# Uncharacterized protein (Fam234a) in Cavia porcellus

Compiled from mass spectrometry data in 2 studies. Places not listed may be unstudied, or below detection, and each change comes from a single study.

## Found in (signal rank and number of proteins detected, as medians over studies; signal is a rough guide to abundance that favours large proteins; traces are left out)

* choroid; #1200 of 6700 (1 study)
* sclera; #1200 of 6100 (1 study)
* cochlea; #630 of 1300 (1 study)
* retina; #2600 of 6600 (1 study)